Slc45a4 – Solute carrier family 45 member 4 in Mus musculus [Q0P5V9]

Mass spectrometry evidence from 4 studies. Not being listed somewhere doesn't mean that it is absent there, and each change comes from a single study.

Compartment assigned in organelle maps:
plasma membrane; E14TG2a cells

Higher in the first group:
membrane fraction of bone marrow cells from INR leukemic mice co-cultured with bone marrow endothelial cells; Compound 27 Elovl1 inhibitor (7 days) vs vehicle: 1.7-fold (n=3)

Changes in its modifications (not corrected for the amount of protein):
S408 phosphorylation (Q0P5V9): mouse Ba/F3 pro-B cells expressing JAK2 V617F; Ybx1 shRNA knockdown vs non-targeting shRNA: 1.7-fold higher (n=4)
S408 phosphorylation (Q0P5V9): quiescent primary lung fibroblasts from mice, grown to confluence in culture; 32 °C vs 37 °C, both in 350 mOsm/l medium: 1.7-fold higher (n=2)
S41 phosphorylation (Q0P5V9): mouse Ba/F3 pro-B cells expressing JAK2; JAK2 V617F vs wild-type JAK2, both untreated: 2.8-fold higher (n=4)
S41 phosphorylation (Q0P5V9): mouse Ba/F3 pro-B cells expressing JAK2 V617F; Ybx1 shRNA knockdown vs non-targeting shRNA: 1.6-fold higher (n=4)
S413 phosphorylation (Q0P5V9): mouse Ba/F3 pro-B cells expressing JAK2 V617F; Ybx1 shRNA knockdown vs non-targeting shRNA: quantified only in Ybx1 knockdown (n=4)
S44 phosphorylation (Q0P5V9): mouse Ba/F3 pro-B cells expressing JAK2; JAK2 V617F vs wild-type JAK2, both untreated: 2.9-fold higher (n=4)
S44 phosphorylation (Q0P5V9): mouse Ba/F3 pro-B cells expressing JAK2 V617F; Ybx1 shRNA knockdown vs non-targeting shRNA: 1.5-fold higher (n=4)
S44 phosphorylation (Q0P5V9): quiescent primary lung fibroblasts from mice, grown to confluence in culture; 32 °C vs 37 °C, both in 350 mOsm/l medium: 1.4-fold higher (n=2)
T40 phosphorylation (Q0P5V9): quiescent primary lung fibroblasts from mice, grown to confluence in culture; 32 °C vs 37 °C, both in 350 mOsm/l medium: 1.9-fold higher (n=2)